Bacillus subtilis acoC (Dihydrolipoyllysine-residue acetyltransferase component of acetoin cleaving system) [O31550]

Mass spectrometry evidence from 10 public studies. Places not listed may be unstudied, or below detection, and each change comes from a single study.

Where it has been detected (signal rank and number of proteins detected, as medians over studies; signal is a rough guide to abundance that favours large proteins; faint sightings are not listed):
  cultured cells  no. 430 of 1600 (5 studies, 100 to 800)
  spores  no. 570 of 1800 (1 study)
  spores and germinating cells  no. 990 of 1500 (1 study)

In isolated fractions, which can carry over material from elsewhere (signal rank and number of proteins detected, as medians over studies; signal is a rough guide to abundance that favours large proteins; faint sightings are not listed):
  cultured cells, culture medium  no. 25 of 120 (1 study)

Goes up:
  cytosolic proteins of Bacillus subtilis 168 trp+ grown in Belitsky minimal medium | 1 mM diamide for 1 h vs untreated control | 7.2x (n=3)
  Bacillus subtilis 168 cells grown in LB | transition phase vs late exponential phase, wild type | quantified only in WT transition (n=4)
  Bacillus subtilis 168 cells grown in LB | transition phase vs late exponential phase, ymcA deletion | quantified only in ΔymcA transition (n=4)
  Bacillus subtilis 168 cells grown in LB | transition phase vs late exponential phase, (p)ppGpp0 mutant | quantified only in ppGpp0 transition (n=4)
  pellicle biofilm of Bacillus subtilis NCIB 3610 | 32 h vs 8 h of biofilm growth | 6.4x (n=3)

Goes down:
  cytosolic fraction of Bacillus subtilis 168 carrying pRAG3::isaA grown in LB medium | subtilin-induced IsaA production (2 h) vs non-induced | 3x (n=3)
  crude membrane fraction of Bacillus subtilis 168 carrying pRAG3::isaA grown in LB medium | subtilin-induced IsaA production (2 h) vs non-induced | 3.1x (n=3)